## NOP14, Nucleolar protein 14 in Homo sapiens (entries 1 to 233 of 700)

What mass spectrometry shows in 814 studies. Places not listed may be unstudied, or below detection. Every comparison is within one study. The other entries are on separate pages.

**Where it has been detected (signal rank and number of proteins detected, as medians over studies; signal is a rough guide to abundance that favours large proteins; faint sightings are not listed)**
- MEL202 R625G-DEG cells	#570 of 7900 (1 study)
- embryoid bodies	#580 of 7200 (1 study)
- fibroblasts (Homo sapiens with Human betaherpesvirus 5)	#570 of 6900 (1 study)
- RC-K8 cells	#640 of 7800 (1 study)
- cultured breast cell line	#630 of 6900 (1 study)
- KCNR cells	#780 of 8700 (1 study)
- NALM-6 cells	#780 of 8100 (1 study)
- prostate cancer organoids	#830 of 7100 (1 study)
- HaCaT cells (Homo sapiens with Human alphaherpesvirus 1)	#750 of 5800 (1 study)
- VL-17A cells	#770 of 6100 (1 study)
- SEM cells	#910 of 8100 (1 study)
- OV231 cells	#870 of 7200 (1 study)
- KBM-7 cells	#910 of 7500 (1 study)
- cancer cell lines	#890 of 6900 (2 studies, 780 to 990)
- KYSE-270 cells	#970 of 8300 (1 study)
- GP2d cells	#850 of 6200 (1 study)
- 293T cells (Homo sapiens with Severe acute respiratory syndrome coronavirus 2)	#950 of 7600 (1 study)
- SNU-C5 cells (Homo sapiens with Escherichia coli)	#1100 of 9100 (1 study)
- NCI-H929 cells	#1000 of 8500 (1 study)
- SF188 cells	#600 of 2800 (1 study)
- RD cells (Homo sapiens with Enterovirus A71)	#580 of 2600 (1 study)
- CHME3 cells	#700 of 3800 (1 study)
- MAST109 cells	#1100 of 8700 (1 study)
- PSN1 cells	#1100 of 8900 (1 study)
- urothelial cells (Homo sapiens with BK polyomavirus)	#1000 of 7500 (1 study)
- urothelial cells	#1000 of 7500 (1 study)
- CHP-212 cells	#530 of 1900 (1 study)
- SNU-C5 cells	#1100 of 8000 (1 study)
- thymus	#690 of 3100 (1 study)
- OPM-2 cells	#1100 of 8100 (1 study)
- NCI-H1568 cells	#1100 of 7200 (1 study)
- Mast97 cells	#1200 of 8700 (1 study)
- LP-1 cells	#1200 of 8100 (1 study)
- MD55A3 cells	#1100 of 7700 (1 study)
- N/TERT-1 keratinocytes	#1100 of 6900 (1 study)
- OCI-Ly1 cells	#1200 of 7900 (1 study)
- A549 cells (Homo sapiens with Simian adenovirus Y25 with Severe acute respiratory syndrome coronavirus 2)	#1100 of 6400 (1 study)
- Huh7 cells (Homo sapiens with MERS coronavirus)	#1100 of 6900 (1 study)
- MDA-MB-231-LM2 cells	#1000 of 5600 (1 study)
- renal proximal tubular epithelial cells (Homo sapiens with BK polyomavirus)	#1200 of 7500 (1 study)
- renal proximal tubular epithelial cells	#1200 of 7500 (1 study)
- TIG-3 cells	#1200 of 6700 (1 study)
- A549-ACE2 cells	#1100 of 5700 (3 studies, 800 to 2300)
- A549-ACE2 cells (Homo sapiens with Severe acute respiratory syndrome coronavirus 2)	#1100 of 5700 (3 studies, 860 to 2300)
- JJN-3 cells	#1300 of 8400 (1 study)
- TEX cells	#1200 of 6800 (1 study)
- 1BR3-hTERT cells	#1300 of 7400 (1 study)
- LS180 cells	#1500 of 11000 (1 study)
- DAOY cells	#1200 of 7000 (1 study)
- ovarian clear cell carcinoma cells	#1200 of 6100 (1 study)
- skeletal muscle fibers	#760 of 2400 (3 studies, 690 to 1400)
- OMM2.3 cells	#890 of 3300 (1 study)
- embryonic stem cells	#1300 of 7100 (6 studies, 1200 to 3600)
- BT-20 cells	#1400 of 8100 (1 study)
- PLB-985 cells	#1200 of 5900 (1 study)
- SIG-M5 cells	#1200 of 5800 (1 study)
- SU.86.86 cells	#1400 of 7900 (1 study)
- PEO1 cells	#1300 of 6300 (1 study)
- JeKo-1 cells	#1200 of 5500 (1 study)
- LS1034 cells	#1400 of 7900 (1 study)
- foreskin fibroblasts	#1400 of 7200 (1 study)
- tumor pericytes	#1200 of 5600 (1 study)
- stem cell-derived cerebral organoids	#1200 of 5600 (1 study)
- KM12 cells	#1200 of 5500 (2 studies)
- H460 cells	#1100 of 4800 (2 studies, 800 to 1500)
- A549 cells (Homo sapiens with Human adenovirus C serotype 5)	#1300 of 5600 (1 study)
- T-REx-293 cells	#1400 of 7100 (2 studies, 1200 to 1600)
- 1321N1 cells	#1800 of 11000 (1 study)
- OCI-AML2 cells	#1200 of 5200 (2 studies, 1100 to 1400)
- 293T cells	#1300 of 5400 (2 studies, 940 to 1600)
- U937 cells	#1300 of 5800 (5 studies, 990 to 2400)
- RKO cells	#1300 of 5200 (9 studies, middle half 930 to 1400)
- D283 Med cells	#1700 of 9600 (1 study)
- LNCaP AI cells	#1400 of 6700 (1 study)
- ARPE-19 cells	#1600 of 8300 (1 study)
- SD-1 cells	#1300 of 5700 (1 study)
- HaCaT cells	#1600 of 8400 (3 studies, 750 to 3000)
- SK-BR-3 cells	#1300 of 5700 (2 studies, 1100 to 1600)
- KMS-34 cells	#1200 of 4700 (1 study)
- cultured cancer cells	#1700 of 8300 (1 study)
- Huh7 cells (Homo sapiens with Severe acute respiratory syndrome coronavirus 2)	#1400 of 5900 (2 studies, 1100 to 1700)
- KM12L4a cells	#1400 of 5600 (1 study)
- OCI-AML5 cells	#1400 of 5900 (1 study)
- SK-N-BE(2) cells	#1400 of 5600 (1 study)
- Huh7 cells (Homo sapiens with SARS coronavirus)	#1500 of 6500 (1 study)
- LM2 cells	#1600 of 7400 (1 study)
- mesenchymal stem cells	#1600 of 6900 (2 studies, 870 to 2300)
- SW480 and SW620 cells	#1100 of 3700 (1 study)
- Mono-Mac-6 cells	#1500 of 6000 (1 study)
- HEL92.1.7 cells	#1500 of 5800 (1 study)
- EOL-1 cells	#1500 of 5900 (1 study)
- SUM159PT cells	#1400 of 5600 (5 studies, 670 to 2300)
- A673 cells	#1500 of 5900 (2 studies, 800 to 2200)
- OV81.2 cells	#1600 of 7200 (1 study)
- naive pluripotent stem cells	#1300 of 4300 (1 study)
- HEK293T cells (Homo sapiens with Human immunodeficiency virus 1)	#580 of 880 (1 study)
- HFFF2 cells (Homo sapiens with Human betaherpesvirus 5)	#1600 of 6800 (1 study)
- ME-1 cells	#1500 of 5800 (1 study)
- cardiac organoids	#1600 of 6600 (1 study)
- MM6 cells	#1500 of 5900 (1 study)
- giant cell tumor of bone cells	#1700 of 7000 (1 study)
- lymphoma cell lines	#1900 of 9100 (1 study)
- gastric cancer cell lines	#1700 of 7500 (1 study)
- SKM-1 cells	#1500 of 6000 (1 study)
- HT-1080 cells	#1600 of 6200 (4 studies, 1400 to 2200)
- 22Rv1 cells	#1400 of 5200 (7 studies, 1300 to 3500)
- HFFF-TERT fibroblasts (Homo sapiens with Human betaherpesvirus 5)	#1700 of 7000 (2 studies, 1100 to 2200)
- kidney tubular epithelial cells	#1900 of 9200 (1 study)
- HEK293T cells	#1500 of 5500 (41 studies, middle half 1100 to 2200)
- prostate cancer cells	#1700 of 7100 (3 studies, 1200 to 2400)
- soleus muscle	#1500 of 5800 (1 study)
- ML-2 cells	#1600 of 5800 (1 study)
- PL-21 cells	#1600 of 5700 (1 study)
- fibroblasts	#1800 of 7300 (3 studies, 990 to 2100)
- U-87 MG cells	#1800 of 7900 (2 studies, 1800 to 1900)
- MIA PaCa-2 cells	#1600 of 6100 (9 studies, middle half 1500 to 2400)
- A-498 cells	#1800 of 7400 (1 study)
- RH36 cells	#1400 of 4300 (1 study)
- MCF7 and T47D cells	#1800 of 7400 (1 study)
- QBI-293 cells	#1800 of 7000 (1 study)
- HEL cells	#1600 of 5500 (1 study)
- Expi293F cells	#1200 of 3400 (1 study)
- myotubes	#1500 of 4800 (1 study)
- HEK293 cells	#1700 of 6400 (41 studies, middle half 1300 to 2100)
- HPAC cells	#1700 of 6100 (1 study)
- Jurkat cells	#1700 of 6200 (17 studies, middle half 1300 to 2100)
- Burkitt lymphoma tumor	#1500 of 4900 (1 study)
- osteosarcoma cells	#1800 of 7100 (1 study)
- BE(2)-C cells	#1600 of 5400 (2 studies, 1200 to 2000)
- induced pluripotent stem cells	#1800 of 7300 (17 studies, middle half 1400 to 2300)
- A549-hACE2 cells (Homo sapiens with Severe acute respiratory syndrome coronavirus 2)	#1800 of 6700 (1 study)
- GAMG cells	#1800 of 7000 (2 studies, 1700 to 1900)
- KG-1 cells	#1700 of 6000 (1 study)
- KM12C cells	#1800 of 6800 (1 study)
- SK-N-BE(2) cells (Homo sapiens with Human alphaherpesvirus 3)	#1600 of 5600 (1 study)
- MEG-01 cells	#1900 of 7300 (2 studies, 1700 to 2000)
- HAP1 cells	#1800 of 7100 (11 studies, middle half 1200 to 2300)
- CD4+ T cells	#1900 of 7700 (2 studies, 890 to 3000)
- A549-hACE2 cells	#1800 of 6700 (1 study)
- NB4 cells	#1500 of 4900 (2 studies, 1300 to 1800)
- HCT116 cells	#1600 of 5400 (32 studies, middle half 1200 to 1900)
- UT-7 cells	#1700 of 5900 (1 study)
- OCI-AML3 cells	#1500 of 4300 (3 studies, 860 to 1700)
- SW620 cells	#1800 of 6500 (5 studies, 1400 to 2100)
- BLM cells	#2000 of 7700 (1 study)
- HD-MB03 cells	#1500 of 4300 (2 studies, 1300 to 1700)
- A375 cells	#1700 of 5900 (12 studies, middle half 1100 to 2300)
- valve interstitial cells	#2000 of 7600 (1 study)
- fibroblasts (Homo sapiens with human cytomegalovirus)	#1800 of 6600 (1 study)
- MFM223 and MDA-MB-231 cells	#1900 of 6900 (1 study)
- MOLT-4 cells	#1700 of 5600 (2 studies, 1500 to 1900)
- KM12SM cells	#1900 of 6700 (1 study)
- Kasumi-1 cells	#1500 of 4500 (3 studies, 1300 to 1600)
- MCF10A cells	#1800 of 6300 (7 studies, 620 to 3100)
- ES-2 cells	#1600 of 4800 (1 study)
- Flp-In T-REx 293 cells	#2100 of 8300 (1 study)
- SW480 cells	#1900 of 6700 (8 studies, middle half 1600 to 2300)
- T-ALL cells	#1600 of 4800 (2 studies, 1400 to 1800)
- AC16 cells (Homo sapiens with Severe acute respiratory syndrome coronavirus 2)	#1500 of 4400 (1 study)
- SH-SY5Y cells	#2000 of 7500 (12 studies, middle half 1700 to 2800)
- A431 cells	#2100 of 8000 (2 studies, 1900 to 2300)
- OCI cells	#1300 of 2900 (1 study)
- bladder cancer cell lines	#1600 of 4900 (1 study)
- Hep3B2.1-7 cells	#1900 of 6600 (1 study)
- Huh7 cells	#2000 of 7400 (9 studies, middle half 1800 to 2800)
- pancreatic cancer cells	#1900 of 6300 (3 studies, 1000 to 2900)
- K562 cells	#1900 of 6100 (21 studies, middle half 1400 to 2500)
- fibroblasts (Homo sapiens with Murine respirovirus)	#2100 of 7300 (1 study)
- KG-1a cells	#1900 of 6000 (1 study)
- Ramos cells	#1800 of 5400 (4 studies, 1500 to 1900)
- NB1 cells	#2200 of 8300 (2 studies, 1400 to 3100)
- neuroblastoma cells	#1500 of 3800 (1 study)
- SW1990 cells	#2100 of 7000 (1 study)
- A549 cells	#2000 of 6400 (23 studies, middle half 1500 to 2500)
- SK-MEL-147 cells	#2200 of 8000 (1 study)
- trophectoderm-like cells	#2300 of 8600 (1 study)
- HPNE cells	#1700 of 4900 (1 study)
- HEK293T cells (Homo sapiens with Severe acute respiratory syndrome coronavirus 2)	#1800 of 5200 (1 study)
- UM-UC-3 cells	#1800 of 5200 (1 study)
- RS4;11 cells	#1900 of 5800 (1 study)
- SK-MEL-28 cells	#2100 of 7000 (2 studies, 2000 to 2100)
- HMy2.C1R cells	#2200 of 7700 (1 study)
- RPMI-8226 cells	#2000 of 6200 (2 studies, 1000 to 2900)
- MO3.13 cells	#1000 of 1700 (1 study)
- Caco-2 cells	#1900 of 5700 (4 studies, 1400 to 3800)
- HL-60 cells	#1900 of 5500 (4 studies, 1600 to 2000)
- THP-1 cells	#1900 of 5900 (13 studies, middle half 1300 to 2400)
- CD34+ hematopoietic stem/progenitor cells	#2100 of 7000 (1 study)
- Caco-2 cells (Homo sapiens with Severe acute respiratory syndrome coronavirus 2)	#1800 of 5100 (4 studies, 1700 to 1900)
- SW1463 cells	#2400 of 8600 (1 study)
- DU145 cells	#2000 of 6200 (2 studies, 1600 to 2400)
- Calu-3 cells (Homo sapiens with Severe acute respiratory syndrome coronavirus 2)	#2200 of 7400 (3 studies, 1900 to 3600)
- HFFF-TERT fibroblasts	#2100 of 6900 (2 studies, 1600 to 2600)
- MV4-11 cells	#2000 of 6300 (6 studies, 1400 to 4300)
- skin fibroblasts	#2200 of 7300 (2 studies, 1500 to 2900)
- JHOC-5 cells	#2100 of 6900 (2 studies, 1700 to 2600)
- glioblastoma cells	#1900 of 5400 (2 studies, 1600 to 2200)
- DLD-1 cells	#1700 of 4200 (8 studies, middle half 1600 to 1800)
- A2780 cells	#2200 of 7300 (3 studies, 1900 to 4200)
- MCF-7 cells	#2100 of 6400 (19 studies, middle half 1500 to 2500)
- HepG2 cells	#2100 of 6400 (18 studies, middle half 1600 to 2500)
- HPAF-II cells	#1800 of 4900 (1 study)
- HFFF-TERT fibroblasts (Homo sapiens with Vaccinia virus)	#2200 of 6900 (2 studies, 1700 to 2700)
- NT2-D1 cells	#1800 of 4800 (1 study)
- HLE-B3 cells	#1800 of 4600 (1 study)
- Ewing sarcoma xenograft tumors (Homo sapiens with Mus musculus)	#2000 of 5600 (1 study)
- A375R cells	#2000 of 5600 (1 study)
- HMC3 cells	#2400 of 8100 (2 studies, 2100 to 2700)
- SK-MEL-239 cells	#1800 of 4700 (1 study)
- CD8+ CAR-T cells	#2100 of 6400 (1 study)
- Ishikawa cells	#2200 of 6800 (1 study)
- MOLM-13 cells	#2300 of 7600 (2 studies, 1700 to 3000)
- U1 cells (Homo sapiens with Human immunodeficiency virus 1)	#2200 of 6400 (1 study)
- SKOV3-IP1 cells	#2100 of 6300 (1 study)
- SNU-423 cells	#2200 of 6600 (1 study)
- LNCaP cells	#2100 of 6100 (6 studies, 1200 to 3600)
- OVCAR-3 cells	#2500 of 8700 (2 studies, 1500 to 3600)
- U2OS cells	#2000 of 5400 (13 studies, middle half 1700 to 2200)
- HBLAK cells	#1300 of 2400 (1 study)
- A549 cells (Homo sapiens with Severe acute respiratory syndrome coronavirus 2)	#1800 of 4500 (3 studies, 1400 to 2000)
- Hs 578T cells	#2100 of 5600 (2 studies, 1900 to 2200)
- proximal tubular epithelial cells	#2200 of 6400 (1 study)
- 451Lu cells	#1700 of 4000 (1 study)
- SET-2 cells	#2100 of 5900 (1 study)
- low-grade serous ovarian carcinoma cell lines	#2100 of 5500 (1 study)
- MDA-MB-231 cells	#2000 of 5300 (26 studies, middle half 1600 to 2300)
- LS174T cells	#1900 of 4700 (2 studies, 1700 to 2100)
- HT-29 cells	#2400 of 7100 (6 studies, 410 to 2700)
- Caki-1 cells	#1600 of 3400 (1 study)
- SK-MEL-2 cells	#2300 of 6600 (1 study)
- triple-negative breast cancer cells	#1400 of 2300 (1 study)
- Flp-In 293 cells	#2500 of 7700 (1 study)
- LM3 cells	#2100 of 5300 (1 study)